# Proteins of myelin purified from mouse brain and spinal cord (1 to 313 of 4393)

Myelin was purified by repeated sucrose density-gradient centrifugation from the brain and spinal cord of young adult C57BL/6 mice. It was used as a source of myelin debris to feed cultured human macrophages and microglia, mimicking the debris phagocytes clear in demyelinating lesions.

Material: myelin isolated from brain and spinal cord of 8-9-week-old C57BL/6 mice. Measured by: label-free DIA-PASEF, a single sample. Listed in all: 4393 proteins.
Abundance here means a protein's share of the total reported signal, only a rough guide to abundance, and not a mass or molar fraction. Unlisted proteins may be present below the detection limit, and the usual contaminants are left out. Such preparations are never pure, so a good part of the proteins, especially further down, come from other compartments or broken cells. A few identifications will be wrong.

* Myelin proteolipid protein (Plp1) [14000 ppm]
* Tubulin alpha-4A chain (Tuba4a) [12000 ppm]
* Sodium/potassium-transporting ATPase subunit beta-1 (Atp1b1) [12000 ppm]
* Myelin-oligodendrocyte glycoprotein (Mog) [10000 ppm]
* Tubulin beta-3 chain (Tubb3) [9400 ppm]
* Myelin basic protein (Mbp) [9200 ppm]
* 2',3'-cyclic-nucleotide 3'-phosphodiesterase (Cnp) [8600 ppm]
* Sodium/potassium-transporting ATPase subunit alpha-3 (Atp1a3) [8200 ppm]
* NAD-dependent protein deacetylase sirtuin-2 (Sirt2) [7400 ppm]
* Tubulin alpha-1A chain (Tuba1a) [7000 ppm]
* Creatine kinase B-type (Ckb) [6700 ppm]
* ATP synthase F(1) complex subunit alpha, mitochondrial (Atp5f1a) [6600 ppm]
* ATP synthase F(1) complex catalytic subunit beta, mitochondrial (Atp5f1b) [6000 ppm]
* Myelin-associated glycoprotein (Mag) [5500 ppm]
* Creatine kinase U-type, mitochondrial (Ckmt1) [5100 ppm]
* Malate dehydrogenase, mitochondrial (Mdh2) [5100 ppm]
* Thy-1 membrane glycoprotein (Thy1) [4900 ppm]
* ADP/ATP translocase 1 (Slc25a4) [4800 ppm]
* ADP/ATP translocase 2 (Slc25a5) [4700 ppm]
* Guanine nucleotide-binding protein G(I)/G(S)/G(T) subunit beta-2 (Gnb2) [4400 ppm]
* Non-selective voltage-gated ion channel VDAC1 (Vdac1) [4200 ppm]
* Guanine nucleotide-binding protein G(o) subunit alpha (Gnao1) [4200 ppm]
* Sodium/potassium-transporting ATPase subunit alpha-1 (Atp1a1) [4100 ppm]
* Aspartate aminotransferase, mitochondrial (Got2) [4000 ppm]
* Cytochrome b-c1 complex subunit 2, mitochondrial (Uqcrc2) [3800 ppm]
* Heat shock cognate 71 kDa protein (Hspa8) [3800 ppm]
* Nucleoside diphosphate kinase B (Nme2) [3700 ppm]
* Alpha-enolase (Eno1) [3700 ppm]
* 14-3-3 protein epsilon (Ywhae) [3700 ppm]
* Cofilin-1 (Cfl1) [3700 ppm]
* Tubulin beta-5 chain (Tubb5) [3600 ppm]
* Endoplasmic reticulum chaperone BiP (Hspa5) [3500 ppm]
* Transketolase (Tkt) [3400 ppm]
* Neurofilament light polypeptide (Nefl) [3300 ppm]
* Sodium/potassium-transporting ATPase subunit beta-3 (Atp1b3) [3300 ppm]
* Atlastin-3 (Atl3) [3300 ppm]
* Actin, cytoplasmic 1 (Actb/Actg1) [3300 ppm]
* Dynein light chain 2, cytoplasmic (Dynll2) [3300 ppm]
* Pyruvate kinase PKM (Pkm) [3300 ppm]
* Tubulin beta-2A chain (Tubb2a) [3200 ppm]
* Non-selective voltage-gated ion channel VDAC3 (Vdac3) [3200 ppm]
* Dihydropyrimidinase-related protein 2 (Dpysl2) [3200 ppm]
* Malate dehydrogenase, cytoplasmic (Mdh1) [3100 ppm]
* Peptidyl-prolyl cis-trans isomerase A (Ppia) [3100 ppm]
* Nucleoside diphosphate kinase A (Nme1) [3100 ppm]
* Syntaxin-1B (Stx1b) [3100 ppm]
* Septin-7 (Septin7) [3100 ppm]
* Tubulin beta-4B chain (Tubb4b) [3000 ppm]
* Myelin protein P0 (Mpz) [3000 ppm]
* Neurofilament medium polypeptide (Nefm) [2900 ppm]
* Tubulin beta-4A chain (Tubb4a) [2900 ppm]
* Aconitate hydratase, mitochondrial (Aco2) [2900 ppm]
* Annexin A6 (Anxa6) [2900 ppm]
* Septin-8 (Septin8) [2900 ppm]
* Glyceraldehyde-3-phosphate dehydrogenase (Gapdh) [2900 ppm]
* Histone H4 (H4c1) [2800 ppm]
* Tubulin alpha-8 chain (Tuba8) [2800 ppm]
* Alpha-internexin (Ina) [2800 ppm]
* Guanine nucleotide-binding protein G(I)/G(S)/G(T) subunit beta-1 (Gnb1) [2800 ppm]
* L-lactate dehydrogenase B chain (Ldhb) [2800 ppm]
* Neuronal membrane glycoprotein M6-b (Gpm6b) [2800 ppm]
* Cytochrome c oxidase subunit 2 (Mtco2) [2700 ppm]
* Plasmolipin (Pllp) [2600 ppm]
* Syntaxin-binding protein 1 (Stxbp1) [2600 ppm]
* Glutamine synthetase (Glul) [2600 ppm]
* Elongation factor 1-alpha 1 (Eef1a1) [2600 ppm]
* Phosphoglycerate kinase 1 (Pgk1) [2600 ppm]
* Rho-related GTP-binding protein RhoG (Rhog) [2500 ppm]
* 14-3-3 protein zeta/delta (Ywhaz) [2500 ppm]
* Sodium/potassium-transporting ATPase subunit alpha-2 (Atp1a2) [2400 ppm]
* Guanine nucleotide-binding protein G(i) subunit alpha-2 (Gnai2) [2400 ppm]
* CD81 antigen (Cd81) [2400 ppm]
* Ras-related protein Rab-14 (Rab14) [2400 ppm]
* Actin, gamma-enteric smooth muscle (Actg2) [2300 ppm]
* Synaptosomal-associated protein 25 (Snap25) [2200 ppm]
* Cytosolic acyl coenzyme A thioester hydrolase (Acot7) [2200 ppm]
* Dynamin-1 (Dnm1) [2200 ppm]
* NADH dehydrogenase [ubiquinone] iron-sulfur protein 3, mitochondrial (Ndufs3) [2200 ppm]
* ATP synthase F(0) complex subunit g, mitochondrial (Atp5mg) [2200 ppm]
* CD9 antigen (Cd9) [2200 ppm]
* Breast carcinoma-amplified sequence 1 homolog (Bcas1) [2100 ppm]
* Septin-10 (Septin10) [2100 ppm]
* NADH-ubiquinone oxidoreductase 75 kDa subunit, mitochondrial (Ndufs1) [2100 ppm]
* Heat shock protein HSP 90-beta (Hsp90ab1) [2100 ppm]
* Voltage-gated potassium channel subunit beta-2 (Kcnab2) [2000 ppm]
* Contactin-1 (Cntn1) [2000 ppm]
* Reticulon-3 (Rtn3) [2000 ppm]
* Dihydrolipoyllysine-residue acetyltransferase component of pyruvate dehydrogenase complex, mitochondrial (Dlat) [2000 ppm]
* Excitatory amino acid transporter 2 (Slc1a2) [2000 ppm]
* Collagen alpha-1(I) chain (Col1a1) [1900 ppm]
* Neurofilament heavy polypeptide (Nefh) [1900 ppm]
* Moesin (Msn) [1900 ppm]
* Ras-related protein Ral-A (Rala) [1900 ppm]
* Solute carrier family 25 member 3 (Slc25a3) [1900 ppm]
* Cytochrome c oxidase subunit NDUFA4 (Ndufa4) [1900 ppm]
* Citrate synthase, mitochondrial (Cs) [1800 ppm]
* Superoxide dismutase [Mn], mitochondrial (Sod2) [1800 ppm]
* Rho-related GTP-binding protein RhoB (Rhob) [1700 ppm]
* Myelin-associated oligodendrocyte basic protein (Mobp) [1700 ppm]
* Claudin-11 (Cldn11) [1700 ppm]
* Fructose-bisphosphate aldolase C (Aldoc) [1700 ppm]
* ATP synthase peripheral stalk subunit OSCP, mitochondrial (Atp5po) [1700 ppm]
* Histone H3.1 (H3c1/H3c2) [1700 ppm]
* 60 kDa heat shock protein, mitochondrial (Hspd1) [1700 ppm]
* Cell cycle exit and neuronal differentiation protein 1 (Cend1) [1600 ppm]
* Pyruvate dehydrogenase E1 component subunit alpha, somatic form, mitochondrial (Pdha1) [1600 ppm]
* Vesicle-fusing ATPase (Nsf) [1600 ppm]
* Tubulin polymerization-promoting protein (Tppp) [1600 ppm]
* ATP synthase peripheral stalk subunit d, mitochondrial (Atp5pd) [1600 ppm]
* Electrogenic aspartate/glutamate antiporter SLC25A12, mitochondrial (Slc25a12) [1600 ppm]
* Solute carrier family 12 member 2 (Slc12a2) [1600 ppm]
* Calcium/calmodulin-dependent protein kinase type II subunit beta (Camk2b) [1600 ppm]
* 2-iminobutanoate/2-iminopropanoate deaminase (Rida) [1600 ppm]
* Cytochrome b-c1 complex subunit Rieske, mitochondrial (Uqcrfs1) [1600 ppm]
* Leucine-rich repeat LGI family member 3 (Lgi3) [1600 ppm]
* Argininosuccinate synthase (Ass1) [1600 ppm]
* Disintegrin and metalloproteinase domain-containing protein 23 (Adam23) [1500 ppm]
* Glial fibrillary acidic protein (Gfap) [1500 ppm]
* Plasma membrane calcium-transporting ATPase 2 (Atp2b2) [1500 ppm]
* Phosphoglycerate mutase 1 (Pgam1) [1500 ppm]
* Histone H1.2 (H1-2) [1500 ppm]
* Glucose-6-phosphate isomerase (Gpi) [1500 ppm]
* Hippocalcin-like protein 1 (Hpcal1) [1500 ppm]
* Calmodulin-1 (Calm1/Calm2/Calm3) [1400 ppm]
* Ras-related C3 botulinum toxin substrate 1 (Rac1) [1400 ppm]
* Histone H2B type 1-F/J/L (H2bc7/H2bc14/H2bc3/…) [1400 ppm]
* Eukaryotic translation initiation factor 4 gamma 3 (Eif4g3) [1400 ppm]
* Heat shock protein 75 kDa, mitochondrial (Trap1) [1400 ppm]
* Histone H2A type 1-B (H2ac4/H2ac6/H2ac7/…) [1400 ppm]
* Pyruvate dehydrogenase E1 component subunit beta, mitochondrial (Pdhb) [1400 ppm]
* Visinin-like protein 1 (Vsnl1) [1400 ppm]
* Potassium voltage-gated channel subfamily A member 2 (Kcna2) [1400 ppm]
* Immunoglobulin superfamily member 8 (Igsf8) [1400 ppm]
* ATP synthase F(1) complex subunit gamma, mitochondrial (Atp5f1c) [1400 ppm]
* Gelsolin (Gsn) [1400 ppm]
* 14-3-3 protein gamma (Ywhag) [1400 ppm]
* Cytochrome b-c1 complex subunit 1, mitochondrial (Uqcrc1) [1300 ppm]
* Unconventional myosin-Va (Myo5a) [1300 ppm]
* Brain acid soluble protein 1 (Basp1) [1300 ppm]
* Cytochrome b-c1 complex subunit 6, mitochondrial (Uqcrh) [1300 ppm]
* Septin-2 (Septin2) [1300 ppm]
* Neural cell adhesion molecule 1 (Ncam1) [1300 ppm]
* Calnexin (Canx) [1300 ppm]
* Complement component 1 Q subcomponent-binding protein, mitochondrial (C1qbp) [1300 ppm]
* 14-3-3 protein theta (Ywhaq) [1300 ppm]
* Unconventional myosin-Id (Myo1d) [1300 ppm]
* ATP synthase peripheral stalk subunit b, mitochondrial (Atp5pb) [1300 ppm]
* Cytochrome c, somatic (Cycs) [1300 ppm]
* Isocitrate dehydrogenase [NAD] subunit alpha, mitochondrial (Idh3a) [1300 ppm]
* Cell adhesion molecule 4 (Cadm4) [1300 ppm]
* 5'-AMP-activated protein kinase catalytic subunit alpha-1 (Prkaa1) [1300 ppm]
* AHNAK nucleoprotein 2 (Ahnak2) [1300 ppm]
* Histone H2A type 2-B (H2ac21) [1300 ppm]
* Peroxiredoxin-1 (Prdx1) [1200 ppm]
* Succinate--CoA ligase [ADP/GDP-forming] subunit alpha, mitochondrial (Suclg1) [1200 ppm]
* Hepatic and glial cell adhesion molecule (Hepacam) [1200 ppm]
* Carbonic anhydrase 2 (Ca2) [1200 ppm]
* Tubulin polymerization-promoting protein family member 3 (Tppp3) [1200 ppm]
* Elongation factor Tu, mitochondrial (Tufm) [1200 ppm]
* Cytochrome c oxidase subunit 4 isoform 1, mitochondrial (Cox4i1) [1200 ppm]
* Protein NDRG1 (Ndrg1) [1200 ppm]
* Junctional adhesion molecule C (Jam3) [1200 ppm]
* Triosephosphate isomerase (Tpi1) [1200 ppm]
* Septin-4 (Septin4) [1200 ppm]
* Clathrin heavy chain 1 (Cltc) [1200 ppm]
* NADH dehydrogenase [ubiquinone] 1 alpha subcomplex subunit 13 (Ndufa13) [1200 ppm]
* Cytochrome c oxidase subunit 6C (Cox6c) [1200 ppm]
* Myc box-dependent-interacting protein 1 (Bin1) [1200 ppm]
* Ermin (Ermn) [1200 ppm]
* Synapsin-1 (Syn1) [1200 ppm]
* Non-selective voltage-gated ion channel VDAC2 (Vdac2) [1200 ppm]
* Microtubule-associated protein 1A (Map1a) [1200 ppm]
* Transforming protein RhoA (Rhoa) [1100 ppm]
* Neurocalcin-delta (Ncald) [1100 ppm]
* Endoplasmic reticulum resident protein 44 (Erp44) [1100 ppm]
* Neuromodulin (Gap43) [1100 ppm]
* Elongation factor 1-alpha 2 (Eef1a2) [1100 ppm]
* Ras-related protein Rap-1A (Rap1a) [1100 ppm]
* Neurofascin (Nfasc) [1100 ppm]
* Sodium- and chloride-dependent GABA transporter 1 (Slc6a1) [1100 ppm]
* Mitochondrial fission regulator 1-like (Mtfr1l) [1100 ppm]
* Spectrin alpha chain, non-erythrocytic 1 (Sptan1) [1100 ppm]
* Protein-arginine deiminase type-2 (Padi2) [1100 ppm]
* Reticulon-4 (Rtn4) [1100 ppm]
* Guanine nucleotide-binding protein G(q) subunit alpha (Gnaq) [1100 ppm]
* Chloride intracellular channel protein 4 (Clic4) [1100 ppm]
* GTPase KRas (Kras) [1100 ppm]
* Guanine nucleotide-binding protein G(i) subunit alpha-1 (Gnai1) [1100 ppm]
* Limbic system-associated membrane protein (Lsamp) [1100 ppm]
* Phosphatidylinositol-binding clathrin assembly protein (Picalm) [1000 ppm]
* Calbindin (Calb1) [1000 ppm]
* Gamma-enolase (Eno2) [1000 ppm]
* Rab GDP dissociation inhibitor beta (Gdi2) [1000 ppm]
* Acetyl-CoA acetyltransferase, mitochondrial (Acat1) [1000 ppm]
* Endonuclease domain-containing 1 protein (Endod1) [1000 ppm]
* Sodium/potassium-transporting ATPase subunit beta-2 (Atp1b2) [1000 ppm]
* Cell division control protein 42 homolog (Cdc42) [1000 ppm]
* 26S proteasome regulatory subunit 7 (Psmc2) [1000 ppm]
* Choline transporter-like protein 1 (Slc44a1) [1000 ppm]
* ATP-dependent 6-phosphofructokinase, muscle type (Pfkm) [990 ppm]
* Rab GDP dissociation inhibitor alpha (Gdi1) [990 ppm]
* Desmoplakin (Dsp) [990 ppm]
* Junction plakoglobin (Jup) [990 ppm]
* Potassium voltage-gated channel subfamily A member 1 (Kcna1) [990 ppm]
* Disintegrin and metalloproteinase domain-containing protein 22 (Adam22) [980 ppm]
* Aspartate aminotransferase, cytoplasmic (Got1) [970 ppm]
* Solute carrier family 2, facilitated glucose transporter member 1 (Slc2a1) [970 ppm]
* Ras-related protein Rab-7a (Rab7a) [960 ppm]
* CDGSH iron-sulfur domain-containing protein 1 (Cisd1) [950 ppm]
* Ras-related protein Rab-10 (Rab10) [950 ppm]
* Calcium-transporting ATPase (Atp2b3) [950 ppm]
* Contactin-associated protein 1 (Cntnap1) [950 ppm]
* Septin-5 (Septin5) [950 ppm]
* Prohibitin-2 (Phb2) [940 ppm]
* L-2-hydroxyglutarate dehydrogenase, mitochondrial (L2hgdh) [940 ppm]
* Histone H1.1 (H1-1) [940 ppm]
* Microtubule-associated protein 1B (Map1b) [940 ppm]
* NADH dehydrogenase [ubiquinone] 1 alpha subcomplex subunit 10, mitochondrial (Ndufa10) [930 ppm]
* Peroxiredoxin-5, mitochondrial (Prdx5) [930 ppm]
* Heat shock 70 kDa protein 12A (Hspa12a) [930 ppm]
* NADH dehydrogenase [ubiquinone] flavoprotein 1, mitochondrial (Ndufv1) [920 ppm]
* 2-oxoglutarate dehydrogenase complex component E1 (Ogdh) [920 ppm]
* V-type proton ATPase subunit B, brain isoform (Atp6v1b2) [910 ppm]
* Phosphatase and actin regulator 1 (Phactr1) [910 ppm]
* Mitochondrial 2-oxoglutarate/malate carrier protein (Slc25a11) [900 ppm]
* Destrin (Dstn) [900 ppm]
* Myosin-14 (Myh14) [890 ppm]
* NADH dehydrogenase [ubiquinone] 1 beta subcomplex subunit 3 (Ndufb3) [890 ppm]
* Opalin (Opalin) [880 ppm]
* NADH dehydrogenase [ubiquinone] iron-sulfur protein 4, mitochondrial (Ndufs4) [870 ppm]
* Excitatory amino acid transporter 1 (Slc1a3) [870 ppm]
* Hexokinase-1 (Hk1) [860 ppm]
* Succinate-semialdehyde dehydrogenase, mitochondrial (Aldh5a1) [860 ppm]
* Synaptic vesicle membrane protein VAT-1 homolog (Vat1) [850 ppm]
* NADH dehydrogenase [ubiquinone] 1 beta subcomplex subunit 10 (Ndufb10) [850 ppm]
* Cytochrome b-c1 complex subunit 9 (Uqcr10) [840 ppm]
* ADP-ribosylation factor 2 (Arf2) [840 ppm]
* Phosphatidylethanolamine-binding protein 1 (Pebp1) [830 ppm]
* Cytochrome c oxidase subunit 5B, mitochondrial (Cox5b) [820 ppm]
* NADH dehydrogenase [ubiquinone] flavoprotein 2, mitochondrial (Ndufv2) [820 ppm]
* Vacuolar protein sorting-associated protein 18 homolog (Vps18) [820 ppm]
* Guanine nucleotide-binding protein G(s) subunit alpha isoforms XLas (Gnas) [820 ppm]
* Glycerophosphocholine cholinephosphodiesterase ENPP6 (Enpp6) [820 ppm]
* Heat shock protein HSP 90-alpha (Hsp90aa1) [810 ppm]
* Radixin (Rdx) [810 ppm]
* Guanine nucleotide-binding protein G(I)/G(S)/G(O) subunit gamma-12 (Gng12) [810 ppm]
* Amino acid transporter heavy chain SLC3A2 (Slc3a2) [800 ppm]
* Ras-related protein Rab-1B (Rab1b) [780 ppm]
* Fructose-bisphosphate aldolase A (Aldoa) [780 ppm]
* Aquaporin-4 (Aqp4) [770 ppm]
* Phospholipid hydroperoxide glutathione peroxidase GPX4 (Gpx4) [770 ppm]
* Disheveled-associated activator of morphogenesis 1 (Daam1) [770 ppm]
* NADH dehydrogenase [ubiquinone] 1 alpha subcomplex subunit 8 (Ndufa8) [770 ppm]
* Pigment epithelium-derived factor (Serpinf1) [770 ppm]
* Albumin (Alb) [770 ppm]
* N(G),N(G)-dimethylarginine dimethylaminohydrolase 1 (Ddah1) [760 ppm]
* Enoyl-CoA delta isomerase 1, mitochondrial (Eci1) [760 ppm]
* Ras-related protein Rab-1A (Rab1a) [760 ppm]
* Annexin A2 (Anxa2) [760 ppm]
* Vesicle-associated membrane protein 2 (Vamp2) [750 ppm]
* Spectrin beta chain, non-erythrocytic 1 (Sptbn1) [750 ppm]
* Pleckstrin homology domain-containing family B member 1 (Plekhb1) [750 ppm]
* Cytochrome c oxidase subunit 7C, mitochondrial (Cox7c) [740 ppm]
* Peroxiredoxin-6 (Prdx6) [740 ppm]
* NADH dehydrogenase [ubiquinone] 1 beta subcomplex subunit 5, mitochondrial (Ndufb5) [740 ppm]
* Dihydropyrimidinase-related protein 5 (Dpysl5) [730 ppm]
* Oxidation resistance protein 1 (Oxr1) [730 ppm]
* Glycerol-3-phosphate dehydrogenase [NAD(+)], cytoplasmic (Gpd1) [730 ppm]
* LIM and SH3 domain protein 1 (Lasp1) [730 ppm]
* Dihydrolipoyllysine-residue succinyltransferase component of 2-oxoglutarate dehydrogenase complex, mitochondrial (Dlst) [730 ppm]
* Gamma-soluble NSF attachment protein (Napg) [720 ppm]
* NADH dehydrogenase [ubiquinone] 1 alpha subcomplex subunit 11 (Ndufa11) [720 ppm]
* Anillin (Anln) [720 ppm]
* LIM domain-binding protein 3 (Ldb3) [720 ppm]
* Tropomyosin alpha-1 chain (Tpm1) [720 ppm]
* Ubiquitin-like modifier-activating enzyme 1 (Uba1) [710 ppm]
* ATP synthase F(0) complex subunit k, mitochondrial (Atp5mk) [710 ppm]
* Basigin (Bsg) [710 ppm]
* NADH dehydrogenase [ubiquinone] iron-sulfur protein 2, mitochondrial (Ndufs2) [710 ppm]
* Cysteine and glycine-rich protein 1 (Csrp1) [700 ppm]
* IQ motif and SEC7 domain-containing protein 1 (Iqsec1) [700 ppm]
* Cytochrome c1, heme protein, mitochondrial (Cyc1) [700 ppm]
* Major prion protein (Prnp) [690 ppm]
* Synapsin-2 (Syn2) [690 ppm]
* Protein kinase C gamma type (Prkcg) [690 ppm]
* Ubiquitin carboxyl-terminal hydrolase 14 (Usp14) [690 ppm]
* Band 4.1-like protein 3 (Epb41l3) [690 ppm]
* Glutamate dehydrogenase 1, mitochondrial (Glud1) [690 ppm]
* Annexin A5 (Anxa5) [690 ppm]
* Alpha-crystallin B chain (Cryab) [680 ppm]
* Stress-70 protein, mitochondrial (Hspa9) [680 ppm]
* BTB/POZ domain-containing protein KCTD12 (Kctd12) [680 ppm]
* Histone H1.5 (H1-5) [680 ppm]
* Bleomycin hydrolase (Blmh) [680 ppm]
* Mitochondrial pyruvate carrier 2 (Mpc2) [680 ppm]
* NADH dehydrogenase [ubiquinone] 1 alpha subcomplex subunit 6 (Ndufa6) [670 ppm]
* Cell adhesion molecule 2 (Cadm2) [670 ppm]
* Contactin-2 (Cntn2) [670 ppm]
* Proline-rich protein 5-like (Prr5l) [670 ppm]
* Ubiquitin carboxyl-terminal hydrolase isozyme L1 (Uchl1) [670 ppm]
* Cytochrome b-c1 complex subunit 7 (Uqcrb) [660 ppm]
* Ras-related protein Rab-3A (Rab3a) [660 ppm]
* ADP-ribosylation factor 5 (Arf5) [660 ppm]
* Golgin subfamily A member 7 (Golga7) [660 ppm]
* Autophagy-related protein 2 homolog B (Atg2b) [660 ppm]
* Ras-related protein Rab-2A (Rab2a) [650 ppm]
* Cell adhesion molecule 3 (Cadm3) [650 ppm]
* Tetraspanin-2 (Tspan2) [650 ppm]
* NADH dehydrogenase [ubiquinone] 1 subunit C2 (Ndufc2) [650 ppm]
* Dihydropteridine reductase (Qdpr) [640 ppm]
* Neuroplastin (Nptn) [640 ppm]
* Myosin-11 (Myh11) [640 ppm]
* Solute carrier family 2, facilitated glucose transporter member 3 (Slc2a3) [630 ppm]

PLP1, MOG, MBP, CNP and MAG, the main structural proteins of compact and periaxonal myelin, rank among the most abundant, together with the oligodendrocyte enzyme SIRT2. Na/K-ATPase subunits, neuronal tubulin and neurofilament light chain point to co-purifying axonal membrane, and numerous mitochondrial proteins show that the preparation is not pure myelin.